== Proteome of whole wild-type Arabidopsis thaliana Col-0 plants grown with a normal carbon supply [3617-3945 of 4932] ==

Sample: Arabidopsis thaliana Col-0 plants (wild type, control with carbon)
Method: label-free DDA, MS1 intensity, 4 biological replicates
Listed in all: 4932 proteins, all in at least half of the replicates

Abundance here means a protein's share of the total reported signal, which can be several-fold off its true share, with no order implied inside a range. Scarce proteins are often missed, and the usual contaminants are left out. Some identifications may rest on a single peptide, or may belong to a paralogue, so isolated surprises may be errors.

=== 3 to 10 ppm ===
Gene name,Name
ABCC14,ABC transporter C family member 14
ABCG34,ABC transporter G family member 34
ABCG35,ABC transporter G family member 35
ABCI20,ABC transporter I family member 20
ACA8,"Calcium-transporting ATPase 8, plasma membrane-type"
ACD11,Accelerated cell death 11
ACLA-2,ATP-citrate synthase alpha chain protein 2
ACP1,"Acyl carrier protein 1, chloroplastic"
ACX2,"Acyl-coenzyme A oxidase 2, peroxisomal"
ADT5,"Arogenate dehydratase 5, chloroplastic"
AGO10,Protein argonaute 10
AGP30,Non-classical arabinogalactan protein 30
AIG2LD,AIG2-like protein D
AKRP,"Ankyrin repeat domain-containing protein, chloroplastic"
APF2,Aspartyl protease family protein 2
APK2,"Adenylyl-sulfate kinase 2, chloroplastic"
ARC6,"Protein ACCUMULATION AND REPLICATION OF CHLOROPLASTS 6, chloroplastic"
ASG2,Protein ALTERED SEED GERMINATION 2
ASK4,SKP1-like protein 4
At1g04340,(thale cress) hypothetical protein
AT1G04530.1,tetratricopeptide repeat 4
At1g04700,PB1 domain-containing protein tyrosine kinase
At1g04970,Putative BPI/LBP family protein At1g04970
At1g06060,LisH and RanBPM domains containing protein
At1g11820,"Glucan endo-1,3-beta-glucosidase 1"
At1g12200,Flavin-containing monooxygenase FMO GS-OX-like 2
At1g15730,At1g15730/F7H2_7
At1g26300,BSD domain-containing protein
At1g27190,Probable inactive receptor kinase At1g27190
AT1G27540.1,F-Box/DUF295 Brassiceae-specific 2
At1g47840,Hexokinase-like 1 protein
At1g48650,DExH-box ATP-dependent RNA helicase DExH3
At1g64880,S5 DRBM domain-containing protein
At1g65220,W2 domain-containing protein
At1g71500,"PhotoSystem B protein 33, Light-harvesting-like 8"
At1g74320,Probable choline kinase 2
At1g77122,At1g77122
At2g07360,TPLATE-associated SH3 domain containing protein
At2g23090,Uncharacterized protein At2g23090
At2g26340,Expressed protein
At2g26730,Probable inactive receptor kinase At2g26730
At2g32170,Uncharacterized protein At2g32170
At2g34050,ATP synthase mitochondrial F1 complex assembly factor 1
AT2G34430.1,"light-harvesting chlorophyll-protein complex II subunit B1, LIGHT-HARVESTING CHLOROPHYLL-PROTEIN COMPLEX II SUBUNIT B1"
At2g42320,Uncharacterized protein At2g42320
At2g44260,DUF946 family protein (DUF946)
At3g02320,tRNA (guanine(26)-N(2))-dimethyltransferase 2
At3g03920,Putative H/ACA ribonucleoprotein complex subunit 1-like protein 1
At3g07640,(thale cress) hypothetical protein
AT3G09980.1,ACETYLATED INTERACTING PROTEIN 1
AT3G13740.3,
At3g17300,(thale cress) hypothetical protein
At3g17780,Endoplasmic reticulum transmembrane protein
At3g26770,Alcohol dehydrogenase-like protein
At3g27180,At3g27180
At3g28700,Protein arginine methyltransferase NDUFAF7
At3g47910,USP domain-containing protein
At3g49725,"GTP-binding protein At3g49725, chloroplastic"
At3g51890,Clathrin light chain 3
At3g55060,CAP-gly domain linker
At3g55605,At3g55605
At3g59650,Large ribosomal subunit protein mL43
At3g59840,Allyl alcohol dehydrogenase-like protein
At3g60510,"3-hydroxyisobutyryl-CoA hydrolase-like protein 1, mitochondrial"
At3g61490,Polygalacturonase Clade F 9
At3g62580,Late embryogenesis abundant protein (LEA) family protein
At3g63000,NPL4-like protein 1
AT4G02120.2,CTP synthase 3
AT4G02850.1,D-amino acid racemase1
At4g03200,Uncharacterized protein At4g03200
At4g04320,Malonyl-CoA decarboxylase family protein
AT4G10030.1,Alpha/beta hydrolase domain 11
At4g10300,(S)-ureidoglycine aminohydrolase cupin domain-containing protein
At4g12600,Ribosomal protein L7Ae/L30e/S12e/Gadd45 family protein
At4g15930,Dynein light chain
At4g18870,E2F/DP family winged-helix DNA-binding domain-containing protein
At4g24930,"Thylakoid lumenal 17.9 kDa protein, chloroplastic"
At4g29870,At4g29870
AT4G32210.1,succinate dehydrogenase 3-2
At4g32940,Vacuolar-processing enzyme gamma-isozyme
At4g34150,At4g34150
At4g36750,Probable NAD(P)H dehydrogenase (quinone) FQR1-like 2
At4g38790,ER lumen protein retaining receptor family protein
AT5G02710.3,
At5g05210,AT5g05210/K2A11_8
At5g07360,Amidase family protein
At5g11420,BIIDXI-like protein At5g11420
At5g11900,Translation machinery-associated protein 22
At5g12190,Splicing factor 3B subunit 6-like protein
At5g16590,Probable inactive receptor kinase At5g16590
At5g18630,Alpha/beta-Hydrolases superfamily protein
At5g19485,Translation initiation factor eIF2B subunit gamma
At5g20550,(thale cress) hypothetical protein
At5g23890,AT5G23890 protein
At5g24060,Pentatricopeptide repeat (PPR) superfamily protein
AT5G25780.1,"eukaryotic translation initiation factor 3B-2, EUKARYOTIC TRANSLATION INITIATION FACTOR 3B"
At5g26880,AGAMOUS-like 26
At5g38890,At5g38890
At5g42220,AT5g42220/K5J14_2
At5g44600,S-adenosyl-L-methionine-dependent methyltransferases superfamily protein
AT5G50460.1,
At5g51140,RNA pseudouridine synthase 7
At5g53330,(thale cress) hypothetical protein
AT5G54870.1,
At5g58110,AT5g58110/k21l19_90
At5g61820,Stress up-regulated Nod 19 protein
AT5G64420.1,
At5g65490,Protein ecdysoneless homolog
ATXR3,Histone-lysine N-methyltransferase ATXR3
B'GAMMA,Serine/threonine protein phosphatase 2A 59 kDa regulatory subunit B' gamma isoform
BAG4,BAG family molecular chaperone regulator 4
BIA1,BAHD acyltransferase BIA1
CALS12,Callose synthase 12
CASP1,Casparian strip membrane protein 1
CB5-A,Cytochrome b5 isoform A
CB5LP,Cytochrome B5-like protein
CDC5,Cell division cycle 5-like protein
CEQORH,Chloroplast envelope quinone oxidoreductase homolog
CESA3,Cellulose synthase A catalytic subunit 3 [UDP-forming]
ChiC,Class V chitinase
CHL,Chloroplastic lipocalin
CIP1,COP1-interactive protein 1
CM2,Chorismate mutase 2
CML42,Calcium-binding protein CML42
COG1,Conserved oligomeric Golgi complex subunit 1
CpNIFS3,"Probable L-cysteine desulfhydrase, chloroplastic"
CPP1,"Protein CHAPERONE-LIKE PROTEIN OF POR1, chloroplastic"
CPRD49,GDSL esterase/lipase CPRD49
CRK29,Cysteine-rich receptor-like protein kinase 29
CYP22,Peptidyl-prolyl cis-trans isomerase CYP22
CYP708A2,Cytochrome P450 708A2
CYP71A16,Cytochrome P450 71A16
CYP71B26,Cytochrome P450 71B26
CYP81F4,Cytochrome P450 81F4
CYP84A1,Cytochrome P450 84A1
CYP89A9,Cytochrome P450 89A9
DCR,BAHD acyltransferase DCR
DGK2,Diacylglycerol kinase 2
DHFS,Dihydrofolate synthetase
DHS,Deoxyhypusine synthase
DLD,"D-lactate dehydrogenase [cytochrome], mitochondrial"
DPMS1,Dolichol-phosphate mannosyltransferase subunit 1
DUF2,DUF724 domain-containing protein 2
DWF5,7-dehydrocholesterol reductase
ECR,Very-long-chain enoyl-CoA reductase
EDS1,Protein EDS1
EIF4B2,Eukaryotic translation initiation factor 4B2
ENGASE1,Cytosolic endo-beta-N-acetylglucosaminidase 1
ERABP1,Auxin-binding protein 1
ERF084,Ethylene-responsive transcription factor ERF084
EXLA1,Expansin-like A1
F6'H1,Feruloyl CoA ortho-hydroxylase 1
FAX2,"Protein FATTY ACID EXPORT 2, chloroplastic"
FH,"Frataxin, mitochondrial"
FH20,Formin-like protein 20
FLR1,Leucine-rich repeat protein FLOR 1
FUC95A,Alpha-L-fucosidase 2
GALT3,Hydroxyproline O-galactosyltransferase GALT3
GAT1_2.1,Putative glutamine amidotransferase GAT1_2.1
GPAT2,Probable glycerol-3-phosphate acyltransferase 2
GSTU25,Glutathione S-transferase U25
HDT4,Histone deacetylase HDT4
HIPL2,HIPL2 protein
HUB1,E3 ubiquitin-protein ligase BRE1-like 1
IJ,"Protein Iojap, chloroplastic"
IQD28,Protein IQ-DOMAIN 28
KDSB,"3-deoxy-manno-octulosonate cytidylyltransferase, mitochondrial"
KIN14A,Kinesin-like protein KIN-14A
KINB2,SNF1-related protein kinase regulatory subunit beta-2
KPHMT1,"3-methyl-2-oxobutanoate hydroxymethyltransferase 1, mitochondrial"
LESV,"Protein LIKE EARLY STARVATION, chloroplastic"
LQY1,"Protein disulfide-isomerase LQY1, chloroplastic"
MIC10,MICOS complex subunit MIC10
MTERF6,"Transcription termination factor MTERF6, chloroplastic/mitochondrial"
NAGLU,Alpha-N-acetylglucosaminidase
NFD2,Protein NUCLEAR FUSION DEFECTIVE 2
NOB1,RNA-binding NOB1-like protein
NRP2,NAP1-related protein 2
NRPB10,"DNA-directed RNA polymerases II, IV and V subunit 10"
NUDT15,"Nudix hydrolase 15, mitochondrial"
NUP50B,Nuclear pore complex protein NUP50B
OMA1,Mitochondrial metalloendopeptidase OMA1
PAE7,Pectin acetylesterase 7
PDIL5-1,Protein disulfide-isomerase 5-1
PECT1,Ethanolamine-phosphate cytidylyltransferase
PEP7,Elicitor peptide 7
PERK1,Proline-rich receptor-like protein kinase PERK1
PGDH3,"D-3-phosphoglycerate dehydrogenase 3, chloroplastic"
PGL4,Probable 6-phosphogluconolactonase 4
PGR5,"Protein PROTON GRADIENT REGULATION 5, chloroplastic"
PIP2-3,Aquaporin PIP2-3
PIP5K9,Phosphatidylinositol 4-phosphate 5-kinase 9
PPD2,"PsbP domain-containing protein 2, chloroplastic"
PPOX2,"Protoporphyrinogen oxidase 2, chloroplastic/mitochondrial"
PRMT3,Probable protein arginine N-methyltransferase 3
PUX11,Plant UBX domain-containing protein 11
PUX3,Plant UBX domain-containing protein 3
PVA22,Vesicle-associated protein 2-2
RABD1,Ras-related protein RABD1
RABG3A,Ras-related protein RABG3a
RAR1,Cysteine and histidine-rich domain-containing protein RAR1
RBL2,RHOMBOID-like protein 2
RBX1A,RING-box protein 1a
RGGA,RGG repeats nuclear RNA binding protein A
RHON1,"Rho-N domain-containing protein 1, chloroplastic"
RPA2B,Replication protein A 32 kDa subunit B
RPL24C,Probable ribosome biogenesis protein RLP24
RRP5,rRNA biogenesis protein RRP5
SAE1A,SUMO-activating enzyme subunit 1A
SAL3,"Probable 3'(2'),5'-bisphosphate nucleotidase 3"
SK2,"Shikimate kinase 2, chloroplastic"
SMAP1,Small acidic protein 1
SMT3,24-methylenesterol C-methyltransferase 3
SPT6,Transcription elongation factor SPT6 homolog
SRG1,Protein SRG1
SYP132,Syntaxin-132
SYP32,Syntaxin-32
TFCC,Tubulin-folding cofactor C
TFCD,Tubulin-folding cofactor D
TL29,"Thylakoid lumenal 29 kDa protein, chloroplastic"
TOL6,TOM1-like protein 6
TOM20-4,Mitochondrial import receptor subunit TOM20-4
TPR1,Topless-related protein 1
TPR2,Topless-related protein 2
TPS5,"Alpha,alpha-trehalose-phosphate synthase [UDP-forming] 5"
TRS130,Trafficking protein particle complex II-specific subunit 130 homolog
TRX1,Thioredoxin H1
TRZ3,"tRNase Z TRZ3, mitochondrial"
UBC14,Ubiquitin-conjugating enzyme E2 14
UBC27,Ubiquitin-conjugating enzyme E2 27
UBP4,Ubiquitin carboxyl-terminal hydrolase 4
UGE2,UDP-glucose 4-epimerase 2
UGLYAH,(S)-ureidoglycine aminohydrolase
UGT71D2,UDP-glycosyltransferase 71D2
UROS,"Uroporphyrinogen-III synthase, chloroplastic"
VAR3,"Zinc finger protein VAR3, chloroplastic"
VDE1,"Violaxanthin de-epoxidase, chloroplastic"
VPS32.1,Vacuolar protein sorting-associated protein 32 homolog 1
WCRKC2,"Thioredoxin-like 3-2, chloroplastic"
WDR55,WD repeat-containing protein 55
WNK1,Serine/threonine-protein kinase WNK1
XI-K,Myosin-17
ZEP,"Zeaxanthin epoxidase, chloroplastic"

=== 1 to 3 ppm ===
Gene,Name
ABC1K8,"Protein ACTIVITY OF BC1 COMPLEX KINASE 8, chloroplastic"
AGD14,Probable ADP-ribosylation factor GTPase-activating protein AGD14
APX2,"L-ascorbate peroxidase 2, cytosolic"
At1g06760,Histone H1.1
At1g35340,ATP-dependent protease La (LON) domain protein
At1g35780,N-lysine methyltransferase
At1g36320,Uncharacterized protein
At1g36730,Probable eukaryotic translation initiation factor 5-1
At1g53900,Translation initiation factor eIF2B subunit alpha
At1g54780,"UPF0603 protein At1g54780, chloroplastic"
At1g62600,Flavin-containing monooxygenase FMO GS-OX-like 4
At2g01755,DUF7734 domain-containing protein
At2g18510,EMBRYO DEFECTIVE 2444
At2g18690,Transmembrane protein
At2g25620,Probable protein phosphatase 2C 22
At2g41600,Mitochondrial glycoprotein family protein
At2g43180,Phosphoenolpyruvate carboxylase family protein
At2g45010,Cell number regulator 6
At2g46780,RRM domain-containing protein
At3g09580,(thale cress) hypothetical protein
At3g29635,Anthocyanin acyltransferase-like protein
At3g52610,GATA zinc finger protein
At4g10430,TMPIT-like protein
AT4G12320.1,"cytochrome P450, family 706, subfamily A, polypeptide 6"
At4g12340,AT4g12340/T4C9_180
At4g31210,DNA topoisomerase
At4g33110,S-adenosyl-L-methionine-dependent methyltransferases superfamily protein
At4g39150,AT4g39150/T22F8_50
At5g08650,"Translation factor GUF1 homolog, chloroplastic"
At5g10780,ER membrane protein complex subunit 4
At5g11330,FAD-binding domain-containing protein
At5g23400,(thale cress) hypothetical protein
At5g26800,FUNCTIONS IN: molecular_function unknown
At5g34940,Heparanase-like protein 3
At5g45950,GDSL esterase/lipase At5g45950
At5g58100,Transmembrane protein
At5g62290,Chloride conductance regulatory protein ICln
At5g66550,Maf-like protein
CAF1-6,Probable CCR4-associated factor 1 homolog 6
CAR8,Protein C2-DOMAIN ABA-RELATED 8
CAX1,Vacuolar cation/proton exchanger 1
CEN,Protein CENTRORADIALIS-like
CEP2,KDEL-tailed cysteine endopeptidase CEP2
CRK2,Cysteine-rich receptor-like protein kinase 2
CXXS1,Thioredoxin-like protein CXXS1
CYP18-2,Peptidyl-prolyl cis-trans isomerase CYP18-2
CYP40,Peptidyl-prolyl cis-trans isomerase CYP40
CYP51G1,Sterol 14-demethylase
ECA1,"Calcium-transporting ATPase 1, endoplasmic reticulum-type"
FAX1,"Protein FATTY ACID EXPORT 1, chloroplastic"
FLA16,Fasciclin-like arabinogalactan protein 16
FTB,Protein farnesyltransferase subunit beta
GCP1,"Probable tRNA N6-adenosine threonylcarbamoyltransferase, mitochondrial"
GCS2,Alpha-glucosidase 2
GDPD2,Glycerophosphodiester phosphodiesterase GDPD2
GGP3,Gamma-glutamyl peptidase 3
GLP10,Germin-like protein subfamily 2 member 4
HCS1,"Biotin--protein ligase 1, chloroplastic"
ILL2,IAA-amino acid hydrolase ILR1-like 2
IOS1,LRR receptor-like serine/threonine-protein kinase IOS1
IPK,Isopentenyl phosphate kinase
JOX2,Jasmonate-induced oxygenase 2
LBD41,LOB domain-containing protein 41
LTP3,Non-specific lipid-transfer protein 3
MIRO2,Mitochondrial Rho GTPase 2
MPK9,Mitogen-activated protein kinase 9
MRF2,MA3 DOMAIN-CONTAINING TRANSLATION REGULATORY FACTOR 2
NAA25,N-terminal acetyltransferase B complex auxiliary subunit NAA25
PAP27,Probable inactive purple acid phosphatase 27
PHYA,Phytochrome A
PRP40A,Pre-mRNA-processing protein 40A
PRS3,"Ribose-phosphate pyrophosphokinase 3, chloroplastic"
RABF2A,Ras-related protein RABF2a
RFC4,Replication factor C subunit 4
SCL5,Scarecrow-like protein 5
SCPL34,Serine carboxypeptidase-like 34
SFR2,"Galactolipid galactosyltransferase SFR2, chloroplastic"
STR11,"Rhodanese-like domain-containing protein 11, chloroplastic"
TEB,Protein TEEBE
TRS120,Trafficking protein particle complex II-specific subunit 120 homolog
UBP24,Ubiquitin carboxyl-terminal hydrolase 24
UGD1,UDP-glucose 6-dehydrogenase 1
UGT71C3,UDP-glycosyltransferase 71C3
UGT79B8,UDP-glycosyltransferase 79B8
UXS1,UDP-glucuronic acid decarboxylase 1
VSR3,Vacuolar-sorting receptor 3